# Lbp Lipopolysaccharide-binding protein, Mus musculus [Q61805]

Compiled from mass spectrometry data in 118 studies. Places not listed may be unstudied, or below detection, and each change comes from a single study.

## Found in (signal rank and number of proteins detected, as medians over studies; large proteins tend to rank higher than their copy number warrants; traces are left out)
  ascites  no. 170 of 1500 (2 studies, 170 to 180)
  synovial fluid  no. 270 of 2000 (1 study)
  cerebrospinal fluid  no. 210 of 1100 (7 studies, 130 to 460)
  blood plasma  no. 220 of 630 (14 studies, middle half 200 to 260)
  urine  no. 330 of 1300 (2 studies, 210 to 460)
  blood serum  no. 240 of 520 (5 studies, 140 to 240)
  bone marrow neutrophils  no. 660 of 4000 (3 studies, 530 to 860)
  blood plasma (Mus musculus with Candida albicans)  no. 240 of 450 (1 study)
  Hoxb8-derived neutrophils  no. 870 of 3900 (1 study)
  visceral adipose tissue  no. 1500 of 8700 (1 study)
  bronchoalveolar lavage fluid  no. 740 of 1900 (2 studies, 460 to 1000)
  saliva  no. 1000 of 2700 (1 study)
  blood myeloid cells  no. 1600 of 6000 (1 study)
  lung neutrophils  no. 1300 of 4200 (1 study)
  subcutaneous adipose tissue  no. 1900 of 8700 (1 study)
  nucleus pulposus  no. 1400 of 4300 (1 study)
  bone marrow  no. 1800 of 6200 (3 studies, 1100 to 3600)
  femur  no. 1600 of 3700 (2 studies, 560 to 2600)
  pelvis  no. 2100 of 6100 (1 study)
  forearm bone  no. 2300 of 6400 (1 study)
  lineage-negative bone marrow cells  no. 1800 of 4000 (1 study)
  bloodstream-form parasites (Trypanosoma brucei brucei with Mus musculus)  no. 2300 of 5300 (1 study)
  calvaria  no. 2200 of 4600 (1 study)
  superior mesenteric artery  no. 1700 of 2400 (1 study)
  peripheral nerve  no. 1900 of 2900 (1 study)
  brown adipose tissue  no. 3400 of 7900 (1 study)
  hematopoietic progenitor cells  no. 3200 of 6600 (1 study)
  sciatic nerve  no. 3200 of 6700 (4 studies, 2000 to 4700)
  epididymal white adipose tissue  no. 3100 of 6200 (3 studies, 2400 to 4600)
  lung  no. 3500 of 6600 (7 studies, 2700 to 5100)
  blood progenitor cells  no. 4100 of 8300 (1 study)
  gonadal white adipocytes  no. 4000 of 7600 (1 study)
  colon epithelial cells  no. 4200 of 7700 (1 study)
  skin fibroblasts  no. 3600 of 5400 (1 study)
  liver  no. 4100 of 6700 (10 studies, middle half 2900 to 4800)
  peritoneal macrophages  no. 4200 of 6800 (1 study)
  subcutaneous white adipose tissue  no. 4200 of 6100 (3 studies, 3400 to 5600)
  thoracic aorta  no. 4900 of 7900 (1 study)
  kidney glomerulus  no. 5400 of 8800 (1 study)
  hepatoma cells  no. 5600 of 8600 (1 study)

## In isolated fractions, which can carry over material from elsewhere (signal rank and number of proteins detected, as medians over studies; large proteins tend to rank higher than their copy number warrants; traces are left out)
  reprogrammed hepatocytes, culture medium  no. 60 of 1700 (1 study)
  blood plasma, extracellular vesicles  no. 68 of 1700 (2 studies, 59 to 77)
  8661 pancreatic cancer cells, culture medium  no. 97 of 2600 (1 study)
  brain endothelial cells, culture medium  no. 90 of 2000 (1 study)
  Renca cells, extracellular vesicles  no. 110 of 840 (1 study)
  blood serum, glycoprotein enrichment  no. 92 of 600 (1 study)
  blood serum, depleted of abundant proteins  no. 110 of 740 (3 studies, 31 to 160)
  AML12 cells, extracellular vesicles  no. 68 of 240 (1 study)
  blood serum, HDL  no. 120 of 610 (1 study)
  astrocytes, culture medium  no. 460 of 3400 (1 study)
  placenta, extracellular vesicles  no. 300 of 1200 (1 study)
  cortical cultures, culture medium  no. 600 of 2500 (1 study)
  brain endothelial cells, extracellular vesicles  no. 880 of 4900 (1 study)
  bone marrow neutrophils, neutrophil extracellular traps (Mus musculus with SFTS virus)  no. 1100 of 4200 (1 study)

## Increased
  conditioned medium of primary astrocytes cultured from newborn mice | Mmp2 knockout vs wild type | 1.6x (n=7)
  blood plasma of male C57BL/6J mice | high-fat diet vs chow diet, both without exercise | 1.5x (n=11)
  top7-abundant-protein-depleted plasma of C57BL/6J mice | LPS (4 h) vs saline | 2.2x (n=3)
  blood plasma of C57BL/6J wild-type mice | Candida albicans infection vs naive, in wild-type mice | 5.5x (n=6)
  blood plasma of TCRα-deficient mice | Candida albicans infection vs naive, in TCRα-deficient mice | 3x (n=6)
  blood plasma of 8-week-old C57BL/6J wild-type mice | yeast infection (72 h) vs naive, in wild-type mice | 5.5x (n=6)
  blood plasma of 8-week-old TCRα-knockout mice | yeast infection (72 h) vs naive, in TCRα-knockout mice | 3x (n=6)
  blood plasma of C57BL/6 (Black) mice | 5 days after Trypanosoma brucei brucei infection vs before infection, in control Black mice | 7.2x (n=4)
  blood plasma of haptoglobin-knockout mice | 5 days after Trypanosoma brucei brucei infection vs before infection, in haptoglobin-knockout mice | 6.9x (n=4)
  blood plasma of C57BL/6 (Black) mice | 12 days after Trypanosoma brucei brucei infection vs before infection, in control Black mice | 2.8x (n=3)
  blood plasma of haptoglobin-knockout mice | 12 days after Trypanosoma brucei brucei infection vs before infection, in haptoglobin-knockout mice | 2.8x (n=3)
  serum of adult male DBA/2 mice | malaria-associated ARDS at 7 days post-infection vs uninfected control | 6.6x (n=4)
  serum of adult male DBA/2 mice | malaria-associated ARDS at 9 days post-infection vs uninfected control | 4.9x (n=4)
  TCA/acetone-precipitated serum of adult male DBA/2 mice | malaria-associated ARDS at 7 days post-infection vs uninfected control | 6.4x (n=4)
  TCA/acetone-precipitated serum of adult male DBA/2 mice | malaria-associated ARDS at 9 days post-infection vs uninfected control | 7.3x (n=4)
  serum of mice | H. pylori gavage (4 weeks) vs water gavage | 2.7x (n=6)
  cytoplasmic fraction of bone marrow cells from INR leukemic mice co-cultured with bone marrow endothelial cells | Compound 27 Elovl1 inhibitor (5 days) vs vehicle | 1.8x (n=3)
  neutrophil extracellular traps released by mouse bone marrow neutrophils | LPS vs unstimulated | 1.6x (n=3)
  bronchoalveolar lavage fluid of mice | LPS (48 h) vs unchallenged, wild type mice | 2.5x
  bronchoalveolar lavage fluid of mice | LPS (48 h) vs unchallenged, mannose receptor knockout mice | 2.7x
  cerebrospinal fluid of mice | A30P alpha-synuclein transgenic vs wild type, at 18 months of age | 1.9x (n=6)
  EpCAM+ colonic epithelial cells sorted from distal colon of C57BL/6 mice | wild-type C. rodentium-attached cells (6 dpi) vs uninfected | 4.1x (n=3)
  EpCAM+ colonic epithelial cells sorted from distal colon of C57BL/6 mice | CRM12 C. rodentium-attached cells (6 dpi) vs uninfected | 3.3x (n=3)
  mouse Hepa1-6 hepatoma cells | 6-AN/Cys@ZIF-8 (24 h) vs untreated | 1.9x (n=4)
  neutrophils differentiated from mouse Hoxb8 cells for 4 days vs mouse Hoxb8 cell-derived progenitors, before differentiation | day 4 neutrophils vs day 0 progenitors, control cells | 34x (n=3)
  intestinal epithelial cells isolated from the colon of mice | wild-type Citrobacter rodentium infection vs uninfected | 2.1x (n=2)
  kidney of adult male C57BL/6 mice | sepsis-associated acute kidney injury vs sepsis without kidney injury, both 24 h after LPS | 6.6x (n=6)
  Lin-negative leukemia stem cells sorted from spleens of leukemic mice | Slc6a6 (TauT) knockout vs wild type | 2.6x (n=5)
  liver of male C57BL/6 mice | CCl4 vs olive oil control | 1.8x (n=3)
  livers of adult female mice after 24 h fasting | hepatocyte Tsc1 knockout with RagA GTP vs wild type | 1.7x (n=4)
  cytoplasmic fraction of livers from 3-month-old C57BL/6 mice | hepatocyte-specific Atg7 knockout vs control | 3x
  liver of adult mice | ACE2 knockout vs wild type | 1.3x (n=4)
  liver of mice | high-fat diet vs normal chow diet | 1.7x (n=8)
  lung tissue of mice | bleomycin-induced fibrosis at day 28 vs healthy day 0 | 1.6x (n=4)
  pancreas of mice | cerulein-induced acute pancreatitis vs sham | 3.3x (n=6)
  right ventricle of mice | Pkp2 conditional knockout vs control | 2.3x (n=5)
  back skin of adult mice | imiquimod with vehicle gel vs vehicle gel only | 2.8x (n=6)
  tears of adult female mice | corneal abrasion (18 h) vs basal, in Pax6+/+ mice | 2.1x (n=5)
  tears of adult female mice | corneal abrasion (18 h) vs basal, in Pax6+/- mutant mice | 3.4x (n=5)
  24 h urine collections from adult LRP2(fl/fl);apoE-Cre mice | proximal tubule megalin deletion vs Cre-negative control, before cardiac arrest and CPR | 2.7x (n=2)
  visceral white adipose tissue of adult male C57BL/6 mice | high-fat diet vs control diet | 3.1x (n=6)
  visceral white adipose tissue of adult male C57BL/6 mice | high-fat diet in low responders vs control diet | 3.4x (n=6)

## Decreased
  mouse 661W photoreceptor-derived cells | 10 uM H2O2 for 0.5 h vs untreated | 1.5x (n=3)
  mouse 661W photoreceptor-derived cells | 50 uM H2O2 for 6 h vs untreated | 1.6x (n=3)
  mouse 661W photoreceptor-derived cells | 50 uM H2O2 for 12 h vs untreated | 1.8x (n=3)
  medium conditioned for 24 h by gonadal white adipose tissue adipocytes from high-fat-diet-fed mice | medium from Atg7 knockout adipocytes vs medium from wild type adipocytes, both on high-fat diet | 1.7x (n=4)
  liver of male C57BL/6 mice | NPLC0393 vs no NPLC0393, both with CCl4 | 1.6x (n=3)
  allograft tumors of mouse melanoma cells grown in C57BL/6 mice | Ndufs4 knockout vs non-targeting control | 1.6x (n=4)
  conditioned medium of cultured pancreatic cancer cells derived from KPCP mouse tumors | BB94 vs DMSO | 2.2x (n=3)
  back skin of adult mice | zileuton vs vehicle gel, both with imiquimod | 1.9x (n=6)
  back skin of adult mice | cligosiban vs vehicle gel, both with imiquimod | 2.6x (n=6)
  back skin of adult mice | anti-IL-17RA antibody vs vehicle gel, both with imiquimod | 1.9x (n=6)

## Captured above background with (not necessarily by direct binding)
  lysosome immunoprecipitates from liver of adult mice | LysoTag (L+) lysosome IP vs control (L-) IP | 34x (n=3)